## Cytosolic proteome of hormone-starved human MCF7 breast cancer cells [1-269 of 809]

MCF7 is an estrogen receptor alpha-positive human breast adenocarcinoma cell line that is widely used to study hormone responses. These cells were deprived of estrogen for six days in phenol red-free medium with charcoal-stripped serum and then given ethanol vehicle for 18 hours as the untreated reference for an estradiol experiment. The cells were lysed by hypotonic swelling and Dounce homogenisation. The cytosol is the supernatant left after spinning at 1,000 g and then 10,000 g.

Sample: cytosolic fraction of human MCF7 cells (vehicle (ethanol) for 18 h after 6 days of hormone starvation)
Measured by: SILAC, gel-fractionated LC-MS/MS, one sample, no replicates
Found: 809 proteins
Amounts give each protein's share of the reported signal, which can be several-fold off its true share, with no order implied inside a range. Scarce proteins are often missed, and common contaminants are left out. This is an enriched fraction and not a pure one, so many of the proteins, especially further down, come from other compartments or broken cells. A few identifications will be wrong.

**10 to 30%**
KRT8	known location: cytoplasm and nucleus

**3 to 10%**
ACTG1/ACTB	known location: cytoplasm and cytoskeleton
KRT18	known location: nucleus and cytoplasm
KRT19

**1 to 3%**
ALDOA	known location: cytoplasm and myofibril
CRABP2	known location: cytoplasm and endoplasmic reticulum
EEF1A1P5/EEF1A1	known location: cytoplasm
HSP90AA1	known location: nucleus and cytoplasm
HSP90AB1	known location: cytoplasm and melanosome
NME1	known location: cytoplasm and nucleus
PFN1	known location: cytoplasm and cytoskeleton
PGK1	known location: cytoplasm and cytosol
PPIA	known location: cytoplasm and secreted
TUBA1C/TUBA1A/TUBA1B/…	known location: cytoplasm and cytoskeleton
TUBB4B/TUBB4A	known location: cytoplasm and cytoskeleton

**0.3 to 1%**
ACTN4	known location: nucleus and cytoplasm
AHCY	known location: cytoplasm and melanosome
AHNAK	known location: nucleus
CFL1	known location: nucleus and cytoplasm
CSTB	known location: cytoplasm and nucleus
EEF2	known location: cytoplasm and nucleus
EIF4A1	known location: cytoplasm and perinuclear region
ELOB	known location: nucleus
ENO1	known location: cytoplasm and cell membrane
FASN	known location: cytoplasm and melanosome
FLNA	known location: cytoplasm and cell cortex
H2AC7/H2AC14/H2AC12/…	known location: nucleus and chromosome
H2BC13/H2BC14/H2BC15/…	known location: nucleus and chromosome
H4C1	known location: nucleus and chromosome
HINT1	known location: cytoplasm and nucleus
HNRNPK	known location: cytoplasm and nucleus
HSPA1B/HSPA1A	known location: cytoplasm and cytoskeleton
HSPA8	known location: cytoplasm and melanosome
HSPB1	known location: cytoplasm and nucleus
IDH1	known location: cytoplasm and cytosol
ISG15	known location: cytoplasm and secreted
MYL6
NCL	known location: nucleus and nucleolus
PABPC1/PABPC3	known location: cytoplasm and stress granule
PKM	known location: cytoplasm and nucleus
PRDX1	known location: cytoplasm and melanosome
PTMA	known location: nucleus
RPL27	known location: cytoplasm and cytosol
RPLP2
RPS13	known location: cytoplasm and nucleus
RPS15A	known location: cytoplasm and nucleus
RPS16	known location: cytoplasm and nucleus
RPS18	known location: cytoplasm
RPS19	known location: cytoplasm and nucleus
RPS25	known location: cytoplasm
RPSA	known location: cell membrane and cytoplasm
SET/SETSIP	known location: cytoplasm and cytosol
STMN1	known location: cytoplasm and cytoskeleton
SUMO2	known location: nucleus and pml body
TXN	known location: nucleus and cytoplasm
UBA52/RPS27A/UBB/…	known location: cytoplasm and nucleus
UBE2N/UBE2NL	known location: nucleus and cytoplasm
UBE2V2
UGDH
YWHAE	known location: nucleus and cytoplasm
YWHAZ	known location: cytoplasm and melanosome

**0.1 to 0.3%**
ADK	known location: nucleus and cytoplasm
AGR2	known location: secreted and endoplasmic reticulum
AHSA1	known location: cytoplasm and cytosol
ALDOC
ANXA5
ANXA7
ARF1/ARF3	known location: Golgi and synapse
ASS1	known location: cytoplasm and cytosol
CALM3/CALM2/CALM1	known location: cytoplasm and cytoskeleton
CAPG	known location: nucleus and cytoplasm
CLTC	known location: cytoplasmic vesicle membrane and membrane
DSTN
EIF5A/EIF5A2/EIF5AL1	known location: cytoplasm and nucleus
ELOC	known location: nucleus
FBP1
FKBP1A	known location: cytoplasm and cytosol
FLNB	known location: cytoplasm and cell cortex
G6PD	known location: cytoplasm and cytosol
GALK1
GAPDH	known location: cytoplasm and cytosol
GET3	known location: cytoplasm and endoplasmic reticulum
GNAS/GNAL	known location: cell membrane
GPI	known location: cytoplasm and secreted
GSN	known location: cytoplasm and cytoskeleton
HNRNPU	known location: nucleus and chromosome
ILF2	known location: nucleus and nucleolus
IQGAP1	known location: cell membrane and nucleus
LDHA	known location: cytoplasm
LGALS1	known location: secreted and extracellular space
LGALS3	known location: cytoplasm and nucleus
LMNA	known location: nucleus and nucleoplasm
MAPK3	known location: cytoplasm and nucleus
MTHFD1	known location: cytoplasm
MYH9	known location: cytoplasm and cytoskeleton
MYL12A/MYL12B/MYL9
NANS
NHERF1	known location: cytoplasm and apical cell membrane
NPEPPS	known location: cytoplasm and cytosol
NPM1	known location: nucleus and nucleolus
NUDC	known location: cytoplasm and cytoskeleton
P4HB	known location: endoplasmic reticulum and melanosome
PA2G4	known location: cytoplasm and nucleus
PAICS
PCBP1	known location: nucleus and cytoplasm
PGD	known location: cytoplasm
PRDX2	known location: cytoplasm
PRDX5	known location: mitochondrion and cytoplasm
PRMT1	known location: nucleus and nucleoplasm
PSMC5	known location: cytoplasm and nucleus
PSMD13
PSMD6
RAN	known location: nucleus and cytoplasm
RBMX	known location: nucleus
RPL22	known location: cytoplasm
RPL27A	known location: cytoplasm
RPL28	known location: cytoplasm
RPL31	known location: cytoplasm
RPL34	known location: cytoplasm and cytosol
RPL35	known location: cytoplasm
RPL35A	known location: cytoplasm
RPS14	known location: cytoplasm and nucleus
RPS20	known location: cytoplasm
S100A11	known location: cytoplasm and nucleus
S100A13	known location: cytoplasm and secreted
SH3BGRL	known location: cytoplasm and cytosol
SNRPD2	known location: cytoplasm and cytosol
SUB1	known location: nucleus
TAGLN2
TALDO1	known location: nucleus and cytoplasm
TBCA	known location: cytoplasm and cytoskeleton
TKT
TPI1	known location: cytoplasm
TUBB/TUBB2B/TUBB2A	known location: cytoplasm and cytoskeleton
UBA1	known location: cytoplasm and mitochondrion
UBE2L3	known location: nucleus and cytoplasm
UBE2V1	known location: nucleus
VCP	known location: cytoplasm and cytosol

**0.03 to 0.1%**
AARS1	known location: cytoplasm and nucleus
ACAT2	known location: cytoplasm and cytosol
ACP1	known location: cytoplasm
ACTN1	known location: cytoplasm and cytoskeleton
ACTR1A/ACTR1B	known location: cytoplasm and cytoskeleton
ACTR2	known location: cytoplasm and cytoskeleton
ADH5	known location: cytoplasm
AKR1A1	known location: cytoplasm and cytosol
ANXA2/ANXA2P2	known location: secreted and extracellular space
ANXA4	known location: zymogen granule membrane
APRT	known location: cytoplasm
ARF6	known location: cytoplasm and cytosol
ARPC5	known location: cytoplasm and cytoskeleton
ATIC	known location: cytoplasm and cytosol
ATP6V1C1	known location: cytoplasmic vesicle and secretory vesicle
BLVRA	known location: cytoplasm and cytosol
BPNT1
BZW1
BZW2	known location: cytoplasm
CA2	known location: cytoplasm and cell membrane
CAND1	known location: cytoplasm and nucleus
CAPN1	known location: cytoplasm and cell membrane
CCT2	known location: cytoplasm
CCT6A/CCT6B	known location: cytoplasm
CCT8	known location: cytoplasm and cytoskeleton
CLIC1	known location: nucleus and cytoplasm
COPS4	known location: cytoplasm and nucleus
COTL1	known location: cytoplasm and cytoskeleton
CSE1L	known location: cytoplasm and nucleus
CYCS	known location: mitochondrion
DDX39A/DDX39B	known location: nucleus and cytoplasm
DNAJB1	known location: cytoplasm and nucleus
DPP3	known location: cytoplasm and cytosol
DYNC1H1	known location: cytoplasm and cytoskeleton
EDF1	known location: cytoplasm and nucleus
EEF1G
EIF3F	known location: cytoplasm
EIF3G	known location: cytoplasm and nucleus
EIF3H	known location: cytoplasm
FDPS	known location: cytoplasm
FKBP4	known location: cytoplasm and cytosol
FUS/TAF15	known location: nucleus
GANAB	known location: endoplasmic reticulum and Golgi
GDI2	known location: cytoplasm and membrane
GFUS
GLRX3	known location: cytoplasm and cytosol
GMFB
GOT1	known location: cytoplasm
HNRNPA2B1	known location: nucleus and nucleoplasm
HNRNPC/HNRNPCL4/HNRNPCL1/…	known location: nucleus
HNRNPD	known location: nucleus and cytoplasm
HSP90B1	known location: endoplasmic reticulum and sarcoplasmic reticulum lumen
HSPA5	known location: endoplasmic reticulum and melanosome
IDH2	known location: mitochondrion
KIF5B	known location: cytoplasm and cytoskeleton
KPNB1	known location: cytoplasm and nucleus
LMNB1	known location: nucleus
MAGOH/MAGOHB	known location: nucleus and cytoplasm
MB	known location: cytoplasm and sarcoplasm
MCM6	known location: nucleus and chromosome
MDH1	known location: cytoplasm and cytosol
MVD	known location: cytoplasm
MYG1	known location: nucleus and nucleoplasm
MYH14
MYL1/MYL3
NME2/NME2P1	known location: cytoplasm and cell projection
OLA1	known location: cytoplasm and nucleus
PARK7	known location: cell membrane and cytoplasm
PCBP2	known location: nucleus and cytoplasm
PDCD5
PDCD6IP	known location: cytoplasm and cytosol
PEBP1	known location: cytoplasm
PFDN1
PFDN2	known location: nucleus and cytoplasm
PFDN5	known location: nucleus and cytoplasm
PFDN6
PFKP	known location: cytoplasm
PLEC	known location: cytoplasm and cytoskeleton
PPP1R7	known location: nucleus
PRDX6	known location: cytoplasm and lysosome
PREX1	known location: cytoplasm and cytosol
PRKCSH	known location: endoplasmic reticulum
PSMC2	known location: cytoplasm
PSMC6	known location: cytoplasm and nucleus
PSMD11	known location: nucleus and cytoplasm
PSME1
PTPA	known location: cytoplasm and nucleus
PYGB
RAB1B/RAB1C/RAB1A	known location: cytoplasm and membrane
RAB6A	known location: Golgi and cytoplasmic vesicle
RACK1	known location: cell membrane and cytoplasm
RDX	known location: cell membrane and cytoplasm
RNH1	known location: cytoplasm and nucleus
RPL13	known location: cytoplasm
RPL23A	known location: cytoplasm and nucleus
RPL26L1/RPL26
RPL30	known location: cytoplasm
RPL36	known location: cytoplasm and cytosol
RPL7	known location: cytoplasm
RPL7A	known location: cytoplasm
RPS23	known location: cytoplasm and cytosol
RPS24	known location: cytoplasm and nucleus
RPS3	known location: cytoplasm and nucleus
RPS4X/RPS4Y2/RPS4Y1	known location: cytoplasm and nucleus
RPS9	known location: cytoplasm and nucleus
S100A6	known location: nucleus and cytoplasm
SAE1	known location: nucleus
SELENBP1	known location: nucleus and cytoplasm
SERPINB1	known location: secreted and cytoplasm
SFN	known location: cytoplasm and nucleus
SND1	known location: cytoplasm and nucleus
SNRPD3	known location: cytoplasm and cytosol
SNX3	known location: early endosome and cytoplasmic vesicle
SORD	known location: mitochondrion and cell projection
SSB	known location: nucleus
STAT1	known location: cytoplasm and nucleus
STIP1	known location: cytoplasm and nucleus
SULT2B1	known location: cytoplasm and cytosol
SUMO1/SUMO1P1	known location: nucleus and cytoplasm
TMSB4X	known location: cytoplasm and cytoskeleton
TPM3	known location: cytoplasm and cytoskeleton
TPM4	known location: cytoplasm and cytoskeleton
TRIM28	known location: nucleus
UBE2I	known location: nucleus and cytoplasm
UBL4A	known location: cytoplasm and cytosol
VCL	known location: cell membrane and cell junction
XRCC6	known location: nucleus and chromosome
YWHAB	known location: cytoplasm and melanosome
YWHAG	known location: cytoplasm and cytosol
YWHAH
YWHAQ	known location: cytoplasm

The simple epithelial keratins KRT8, KRT18 and KRT19, typical of luminal breast epithelium, lead the list, followed by actin, HSP90 and glycolytic enzymes such as PGK1 and ALDOA. Cellular retinoic acid-binding protein 2 is also among the most abundant proteins. Core histones are detected, so the fraction carries some nuclear material, which fits its simple centrifugation-based preparation.